## Rattus norvegicus Noc3l – Nucleolar complex protein 3 homolog

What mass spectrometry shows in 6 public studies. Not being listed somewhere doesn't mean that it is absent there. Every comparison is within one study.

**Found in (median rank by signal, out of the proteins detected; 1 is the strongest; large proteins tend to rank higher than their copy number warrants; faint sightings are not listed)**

INS-1 cells	no. 1900 of 5000 (1 study)
heart primordium	no. 2300 of 7200 (1 study)
INS-1E cells	no. 3400 of 10000 (1 study)
R28 cells	no. 2300 of 4200 (1 study)
RCS cells	no. 2100 of 3400 (1 study)
primitive heart tube	no. 3500 of 7100 (1 study)

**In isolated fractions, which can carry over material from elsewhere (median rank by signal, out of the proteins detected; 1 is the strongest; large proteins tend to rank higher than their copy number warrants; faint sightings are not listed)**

INS-1E cells, nucleus	no. 600 of 9300 (1 study)

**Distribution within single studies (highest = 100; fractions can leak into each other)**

fractions of INS-1E cells: nucleus 100, whole 6, membranes 2

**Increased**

neonatal rat ventricular myocytes in culture; Tbx18 transduction vs GFP transduction: 1.6x (n=5)

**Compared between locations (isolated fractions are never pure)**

Rattus norvegicus INS-1E cells; membrane fraction vs total lysate: 3.4x lower (n=3)
Rattus norvegicus INS-1E cells; nucleus vs total lysate: 14x higher (n=3)